== GABPA GA-binding protein alpha chain, Homo sapiens (entries 1 to 269 of 538) ==

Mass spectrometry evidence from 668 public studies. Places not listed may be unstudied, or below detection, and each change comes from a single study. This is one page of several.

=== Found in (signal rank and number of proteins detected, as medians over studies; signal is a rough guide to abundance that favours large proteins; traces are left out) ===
  1321N1 cells: rank 1400 of 11000 (1 study)
  mobilized peripheral blood CD34+ cells: rank 1300 of 8300 (1 study)
  lymphoma cell lines: rank 1500 of 9100 (1 study)
  B cells: rank 1300 of 4900 (2 studies, 690 to 1800)
  HLE-B3 cells: rank 1300 of 4600 (1 study)
  mesangial cells: rank 1600 of 6800 (1 study)
  SEM cells: rank 1700 of 8100 (1 study)
  chronic lymphocytic leukemia cells: rank 1200 of 3800 (3 studies, 820 to 1500)
  osteosarcoma cells: rank 1600 of 7100 (1 study)
  HFFF-TERT fibroblasts (Homo sapiens with human cytomegalovirus): rank 1500 of 5800 (1 study)
  leukemic stem/progenitor cells: rank 1800 of 7800 (1 study)
  NCI-H292 cells: rank 1600 of 6000 (1 study)
  RC-K8 cells: rank 1800 of 7800 (1 study)
  cervical squamous cell carcinoma cells: rank 1700 of 6300 (1 study)
  memory T cells: rank 1600 of 5500 (1 study)
  NALM-6 cells: rank 1900 of 8100 (1 study)
  NCI-H2030 cells: rank 1700 of 6200 (1 study)
  giant cell tumor of bone cells: rank 1800 of 7000 (1 study)
  telencephalic organoids: rank 1700 of 5900 (1 study)
  LM2 cells: rank 1900 of 7400 (1 study)
  NT2-D1 cells: rank 1600 of 4800 (1 study)
  B-ALL cells: rank 960 of 1800 (1 study)
  RS4;11 cells: rank 1700 of 5800 (1 study)
  naive T cells: rank 1700 of 5400 (1 study)
  ventricular zone: rank 1100 of 2600 (1 study)
  HEK293T cells (Homo sapiens with Severe acute respiratory syndrome coronavirus 2): rank 1600 of 5200 (1 study)
  SNU-C5 cells (Homo sapiens with Escherichia coli): rank 2200 of 9100 (1 study)
  OPM-2 cells: rank 2100 of 8100 (1 study)
  double-positive cells: rank 1700 of 5800 (1 study)
  neurons: rank 1800 of 5800 (1 study)
  hESC-derived organoids: rank 2000 of 7200 (1 study)
  TEX cells: rank 1900 of 6800 (1 study)
  T-ALL cells: rank 2100 of 7500 (1 study)
  LP-1 cells: rank 2200 of 8100 (1 study)
  SNU-C5 cells: rank 2200 of 8000 (1 study)
  neural progenitor cells: rank 2100 of 7300 (3 studies, 1700 to 2300)
  cultured breast cell line: rank 2000 of 6900 (1 study)
  AMO-1 cells: rank 1500 of 3900 (2 studies, 1300 to 1700)
  Jurkat cells: rank 1900 of 6300 (16 studies, middle half 1700 to 2300)
  MOLT-4 cells: rank 1800 of 5600 (2 studies, 1500 to 2200)
  SK-MEL-147 cells: rank 2200 of 8000 (1 study)
  iPSC-derived neuronal cells: rank 2200 of 7600 (1 study)
  KG-1a cells: rank 1900 of 6000 (1 study)
  UT-7 cells: rank 2000 of 5900 (1 study)
  medulloblastoma: rank 2200 of 7700 (2 studies, 2000 to 2500)
  HL-60 cells: rank 1900 of 5500 (4 studies, 1700 to 2800)
  neural stem cells: rank 2400 of 8400 (2 studies, 1900 to 2800)
  embryoid bodies: rank 2200 of 7200 (1 study)
  skeletal muscle fibers: rank 1500 of 3200 (1 study)
  OVSAHO cells: rank 1800 of 5000 (1 study)
  iPSC-derived neural cells: rank 2400 of 8300 (1 study)
  MEL202 R625G-DEG cells: rank 2300 of 7900 (1 study)
  OCI-AML2 cells: rank 1900 of 5200 (2 studies, 1700 to 2100)
  skin: rank 1800 of 5000 (2 studies, 800 to 2900)
  IGROV1 cells: rank 1900 of 5200 (1 study)
  ML-2 cells: rank 2000 of 5800 (1 study)
  KMS-34 cells: rank 1800 of 4700 (1 study)
  A549 cells (Homo sapiens with Simian adenovirus Y25 with Severe acute respiratory syndrome coronavirus 2): rank 2100 of 6400 (1 study)
  peripheral blood leukemia cells: rank 2000 of 5600 (3 studies, 1900 to 2400)
  bone marrow plasma cells: rank 2100 of 5900 (1 study)
  SaOS-2 cells: rank 2000 of 5400 (2 studies, 1200 to 2800)
  SU.86.86 cells: rank 2400 of 7900 (1 study)
  OCI-AML5 cells: rank 2100 of 5900 (1 study)
  HEL92.1.7 cells: rank 2100 of 5800 (1 study)
  mammary epithelial and breast cancer cell lines: rank 1800 of 4300 (1 study)
  QBI-293 cells: rank 2300 of 7000 (1 study)
  conventional CD4+ T cells: rank 1500 of 3000 (1 study)
  KYSE-270 cells: rank 2500 of 8300 (1 study)
  U1 cells (Homo sapiens with Human immunodeficiency virus 1): rank 2200 of 6400 (1 study)
  regulatory T cells: rank 1500 of 3100 (1 study)
  T cells: rank 1800 of 4400 (5 studies, 1400 to 2400)
  synovial membrane: rank 2300 of 7000 (1 study)
  SK-MEL-28 cells: rank 2900 of 11000 (1 study)
  ES-2 cells: rank 1900 of 4800 (1 study)
  lentoid bodies: rank 2600 of 8700 (1 study)
  NCI-H929 cells: rank 2600 of 8500 (1 study)
  neutrophils: rank 1800 of 3900 (2 studies, 1500 to 2000)
  CD34+ bone marrow cells: rank 1800 of 4100 (1 study)
  Flp-In T-REx 293 cells: rank 2600 of 8300 (1 study)
  hematopoietic stem cells: rank 1700 of 3500 (1 study)
  SET-2 cells: rank 2200 of 5900 (1 study)
  medulloblastoma tumor: rank 2600 of 8300 (1 study)
  MDA-MB-468 cells: rank 2700 of 8800 (2 studies, 2200 to 3100)
  AML cells: rank 2200 of 5800 (4 studies, 1600 to 4100)
  fibroblasts (Homo sapiens with Human betaherpesvirus 5): rank 2400 of 6900 (1 study)
  CD3+ T cells: rank 1600 of 3100 (1 study)
  naive pluripotent stem cells: rank 1900 of 4300 (1 study)
  LS180 cells: rank 3000 of 11000 (1 study)
  NIH:OVCAR-3 cells: rank 2000 of 4900 (1 study)
  U937 cells: rank 2200 of 5800 (5 studies, 1700 to 2600)
  stem cell-derived cerebral organoids: rank 2200 of 5600 (1 study)
  MFM223 and MDA-MB-231 cells: rank 2400 of 6900 (1 study)
  PLB-985 cells: rank 2300 of 5900 (1 study)
  MM.1S cells: rank 2200 of 5900 (7 studies, 1900 to 2500)
  Ewing sarcoma xenograft tumors (Homo sapiens with Mus musculus): rank 2200 of 5600 (1 study)
  OCI-Ly1 cells: rank 2600 of 7900 (1 study)
  skin fibroblasts: rank 2500 of 7300 (2 studies, 1700 to 3300)
  ME-1 cells: rank 2200 of 5800 (1 study)
  NB1 cells: rank 2700 of 8300 (2 studies, 2600 to 2800)
  HEL cells: rank 2200 of 5500 (1 study)
  KM12L4a cells: rank 2200 of 5600 (1 study)
  MOLM-13 cells: rank 2100 of 4800 (4 studies, 1400 to 2900)
  HEK293 cells: rank 2500 of 7000 (34 studies, middle half 2000 to 3000)
  peripheral blood mononuclear cells: rank 2300 of 6100 (4 studies, 1200 to 3500)
  RPMI-8226 cells: rank 2300 of 6200 (2 studies, 1900 to 2700)
  COR-L24 cells: rank 2700 of 8500 (1 study)
  skin tumor: rank 2400 of 6500 (1 study)
  THP-1 cells: rank 2300 of 5900 (12 studies, middle half 1900 to 2600)
  OCI-AML3 cells: rank 2200 of 5200 (2 studies, 1900 to 2500)
  cortical plate: rank 1500 of 2600 (1 study)
  JeKo-1 cells: rank 2200 of 5500 (1 study)
  trophectoderm-like cells: rank 2800 of 8600 (1 study)
  patient-derived glioblastoma cells: rank 1900 of 4100 (1 study)
  EOL-1 cells: rank 2300 of 5900 (1 study)
  LPS141 cells: rank 2500 of 6600 (1 study)
  Mono-Mac-6 cells: rank 2400 of 6000 (1 study)
  pleura: rank 2300 of 5500 (1 study)
  ACH-3P cells: rank 1600 of 2600 (1 study)
  bone marrow mesenchymal stem cells: rank 2600 of 7100 (1 study)
  IMR-90 cells: rank 2600 of 7500 (1 study)
  CD4+ T cells: rank 2200 of 5200 (4 studies, 1100 to 4800)
  lung adenocarcinoma cells: rank 2600 of 7100 (2 studies, 2100 to 3100)
  SeAx cells: rank 1800 of 3500 (1 study)
  peripheral blood AML blasts: rank 2300 of 5500 (1 study)
  KG-1 cells: rank 2400 of 6000 (1 study)
  MD55A3 cells: rank 2700 of 7700 (1 study)
  embryonic stem cells: rank 2600 of 7200 (5 studies, 2100 to 3400)
  H460 cells: rank 2500 of 6500 (1 study)
  AC16 cells: rank 2500 of 6500 (2 studies, 2400 to 2600)
  U251 cells: rank 2600 of 6600 (2 studies, 2500 to 2700)
  induced pluripotent stem cells: rank 2800 of 7800 (13 studies, middle half 2500 to 3300)
  NCI-H660 cells: rank 3100 of 9500 (1 study)
  HAP1 cells: rank 2700 of 7100 (10 studies, middle half 1900 to 3400)
  ovarian clear cell carcinoma cells: rank 2500 of 6100 (1 study)
  osteoblasts: rank 2700 of 7100 (1 study)
  SK-OV-3 cells: rank 2200 of 4800 (3 studies, 2000 to 2900)
  THP-1 macrophages (Homo sapiens with Vaccinia virus): rank 2700 of 7200 (1 study)
  LOUCY cells: rank 1900 of 3600 (1 study)
  293T cells: rank 2800 of 7600 (1 study)
  MIA PaCa-2 cells: rank 2600 of 6500 (6 studies, 2100 to 4200)
  LS174T cells: rank 2500 of 6000 (1 study)
  A673 cells: rank 2500 of 5900 (2 studies, 2100 to 2800)
  U2OS cells: rank 2600 of 6600 (13 studies, middle half 2300 to 3300)
  KARPAS-45 cells: rank 1800 of 3400 (1 study)
  HMy2.C1R cells: rank 2800 of 7700 (1 study)
  Ishikawa cells: rank 2600 of 6800 (1 study)
  PL-21 cells: rank 2400 of 5700 (1 study)
  SIG-M5 cells: rank 2500 of 5800 (1 study)
  SW620 cells: rank 2700 of 6800 (3 studies, 2200 to 3700)
  SKM-1 cells: rank 2500 of 6000 (1 study)
  NCI-H1975 cells: rank 2900 of 7900 (1 study)
  MEG-01 cells: rank 2800 of 7400 (1 study)
  monocytes: rank 2000 of 3900 (1 study)
  JJN-3 cells: rank 3000 of 8400 (1 study)
  thymus: rank 1800 of 3100 (1 study)
  293T cells (Homo sapiens with Severe acute respiratory syndrome coronavirus 2): rank 2800 of 7600 (1 study)
  SD-1 cells: rank 2500 of 5700 (1 study)
  imBMEP-A cells: rank 1900 of 3500 (1 study)
  BLM cells: rank 2900 of 7700 (1 study)
  DAOY cells: rank 2500 of 5900 (2 studies, 2500 to 2600)
  A2780 cells: rank 2800 of 7300 (3 studies, 1900 to 4800)
  iPSC-derived retinal pigment epithelium: rank 2900 of 7600 (1 study)
  1BR3-hTERT cells: rank 2800 of 7400 (1 study)
  NB4 cells: rank 2300 of 4900 (2 studies, 2000 to 2600)
  BeWo b30 cells: rank 2100 of 4000 (1 study)
  A549 cells (Homo sapiens with Influenza A virus): rank 3100 of 8800 (2 studies)
  CD8+ T cells: rank 1700 of 2600 (1 study)
  UM-UC-3 cells: rank 2400 of 5200 (1 study)
  hTERT RPE-1 cells: rank 2900 of 7800 (2 studies, 2800 to 3000)
  kidney organoids: rank 2000 of 3500 (1 study)
  pancreatic stellate cells: rank 2200 of 4200 (1 study)
  SW1990 cells: rank 2800 of 7000 (1 study)
  MV4-11 cells: rank 2700 of 6300 (6 studies, 1900 to 3000)
  cultured adipocytes: rank 2600 of 6000 (1 study)
  NLF cells: rank 2000 of 3600 (1 study)
  SW480 cells: rank 2800 of 6900 (7 studies, 2200 to 4700)
  NCI-H1568 cells: rank 2800 of 7200 (1 study)
  prostate cancer cells: rank 3300 of 9600 (1 study)
  low-density neutrophils: rank 1900 of 3200 (1 study)
  cartilage chondrocytes: rank 1900 of 3100 (1 study)
  DLD-1 cells: rank 3000 of 7800 (4 studies, 1700 to 3700)
  melanoma: rank 2900 of 7400 (2 studies, 2000 to 3900)
  LUHMES cells: rank 2300 of 4700 (2 studies, 2200 to 2400)
  CD8+ CAR-T cells: rank 2700 of 6400 (1 study)
  H441 cells: rank 3000 of 7700 (2 studies, 2900 to 3200)
  CCRF-CEM cells: rank 2100 of 3600 (1 study)
  KURAMOCHI cells: rank 2400 of 5100 (1 study)
  pericytes (Homo sapiens with Severe acute respiratory syndrome coronavirus 2): rank 2800 of 6500 (1 study)
  tonsil: rank 2400 of 5000 (1 study)
  MM6 cells: rank 2600 of 5900 (1 study)
  AsPC-1 cells: rank 2800 of 6700 (1 study)
  HEK293T cells: rank 2600 of 5800 (32 studies, middle half 2200 to 2900)
  skin-derived mast cells: rank 2200 of 4100 (1 study)
  cholangiocytes: rank 3000 of 7500 (1 study)
  HPB-ALL cells: rank 2000 of 3200 (1 study)
  dermal microvascular endothelial cells: rank 2800 of 6700 (2 studies, 2700 to 3000)
  T24 cells: rank 2600 of 5700 (3 studies, 1400 to 3700)
  CD34+ hematopoietic stem/progenitor cells: rank 2900 of 7000 (1 study)
  Kasumi-1 cells: rank 2300 of 4500 (3 studies, 1800 to 2600)
  NBL-S cells: rank 2200 of 3900 (1 study)
  PEER cells: rank 2000 of 3400 (1 study)
  HMC3 cells: rank 3200 of 8100 (2 studies, 2500 to 3800)
  AC16 cells (Homo sapiens with Severe acute respiratory syndrome coronavirus 2): rank 2300 of 4400 (1 study)
  retinal pigment epithelium: rank 3000 of 7100 (1 study)
  pluripotent stem cells: rank 2700 of 5600 (1 study)
  HEK293 Flp-In cells: rank 3200 of 8400 (1 study)
  glioma stem cells: rank 3300 of 8500 (2 studies, 2800 to 3800)
  CD4+ CAR-T cells: rank 2500 of 5100 (1 study)
  ALL-SIL cells: rank 2000 of 3300 (1 study)
  pericytes (Homo sapiens with Human immunodeficiency virus 1 with Severe acute respiratory syndrome coronavirus 2): rank 2900 of 6500 (1 study)
  HCT116 cells: rank 2800 of 6300 (22 studies, middle half 2600 to 3200)
  P12-ICHIKAWA cells: rank 2100 of 3300 (1 study)
  SK-N-BE(2) cells: rank 2900 of 6600 (2 studies, 2600 to 3200)
  GAMG cells: rank 3000 of 7000 (2 studies, 2800 to 3200)
  MCF7-TR cells: rank 2000 of 3100 (1 study)
  LS1034 cells: rank 3200 of 7900 (1 study)
  foreskin fibroblasts: rank 3100 of 7200 (1 study)
  glioblastoma cells: rank 3400 of 8700 (2 studies, 2100 to 4700)
  MO3.13 cells: rank 2000 of 3100 (1 study)
  A375 cells: rank 2800 of 6000 (12 studies, middle half 2400 to 3100)
  EA.hy926 cells: rank 3200 of 7900 (2 studies, 2700 to 3700)
  HT-1080 cells: rank 3000 of 6600 (4 studies, 2500 to 3700)
  H4 cells: rank 2600 of 5100 (1 study)
  OVCAR-8 cells: rank 2900 of 6300 (2 studies, 2200 to 3700)
  K562 cells: rank 2900 of 6200 (19 studies, middle half 2300 to 3100)
  A549-ACE2 cells: rank 2800 of 5700 (3 studies, 2200 to 3900)
  H1299 cells: rank 3100 of 7300 (3 studies, 2200 to 3600)
  liver: rank 2800 of 5700 (2 studies, 1100 to 4500)
  MCF-7 cells: rank 3000 of 6600 (17 studies, middle half 2600 to 3200)
  SK-N-BE(2) cells (Homo sapiens with Human alphaherpesvirus 3): rank 2700 of 5600 (1 study)
  PC-3 cells: rank 3100 of 6900 (7 studies, 2800 to 3500)
  pancreas: rank 2700 of 5400 (2 studies, 2300 to 3100)
  THP-1 macrophages: rank 2700 of 5500 (6 studies, 2400 to 3300)
  iPS cells: rank 2400 of 4300 (3 studies, 1100 to 4500)
  SNU-387 cells: rank 2900 of 6300 (2 studies, 2800 to 3000)
  vertebra: rank 2800 of 5700 (1 study)
  blood neutrophils: rank 2300 of 4000 (6 studies, 1800 to 2900)
  DU145 cells: rank 2900 of 6000 (1 study)
  PSN1 cells: rank 3500 of 8900 (1 study)
  RKO cells: rank 3100 of 7000 (3 studies, 2900 to 3200)
  A549 cells: rank 3200 of 7300 (18 studies, middle half 2800 to 3700)
  HepG2 cells: rank 3200 of 7400 (14 studies, middle half 2900 to 3800)
  TT cells: rank 3300 of 8100 (1 study)
  BT40 cells: rank 2500 of 4600 (1 study)
  diffuse intrinsic pontine glioma cells: rank 2300 of 3800 (1 study)
  MCF7 and T47D cells: rank 3200 of 7400 (1 study)
  A549-ACE2 cells (Homo sapiens with Severe acute respiratory syndrome coronavirus 2): rank 2800 of 5700 (3 studies, 2300 to 3700)
  KM12C cells: rank 3100 of 6800 (1 study)
  PeTa cells: rank 2300 of 3700 (1 study)
  OECM-1 cells: rank 3100 of 6700 (1 study)
  SUP-T1 cells: rank 2100 of 3100 (1 study)
  MOLT-16 cells: rank 2200 of 3400 (1 study)
  WM239A cells: rank 3200 of 7200 (1 study)
  HFFF-TERT fibroblasts: rank 3100 of 6900 (2 studies, 3000 to 3200)
  brain microvascular endothelial cells: rank 2600 of 4900 (5 studies, 2200 to 3100)
  VCaP cells: rank 3000 of 6300 (2 studies, 2900 to 3100)
  choroid plexus organoids: rank 3000 of 6300 (1 study)
  CD4+CCR6+ T cells: rank 2700 of 5000 (1 study)
  cancer cell lines: rank 3100 of 6900 (2 studies, 3100 to 3200)
  BE(2)-C cells: rank 3300 of 7400 (1 study)
  induced regulatory T cells: rank 2200 of 3500 (1 study)
  EBC-1 cells: rank 2700 of 5000 (2 studies, 1700 to 3600)
  SH-SY5Y cells: rank 3300 of 7500 (12 studies, middle half 2900 to 3600)
  soleus muscle: rank 2900 of 5800 (1 study)
  HFFF-TERT fibroblasts (Homo sapiens with Vaccinia virus): rank 3200 of 6900 (2 studies, 3100 to 3300)
  HaCaT cells: rank 3500 of 8400 (3 studies, 3400 to 3600)
  H1975 cells: rank 2100 of 3000 (1 study)
  activated CD4+ T cells: rank 2200 of 3400 (1 study)
  LX-2 cells: rank 3300 of 7300 (2 studies, 3000 to 3600)